Title: V5GY25 Clathrin heavy chain in Ixodes ricinus

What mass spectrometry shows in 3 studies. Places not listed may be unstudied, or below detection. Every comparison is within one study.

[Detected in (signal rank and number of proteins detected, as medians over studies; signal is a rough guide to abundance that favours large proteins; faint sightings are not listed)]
  midgut; no. 550 of 930 (2 studies, 480 to 620)

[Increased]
  midgut of Ixodes ricinus nymphs; fully fed vs unfed: 17-fold (n=3)
  midgut of adult female Ixodes ricinus ticks; 3 days of feeding vs unfed: 2.1-fold (n=3)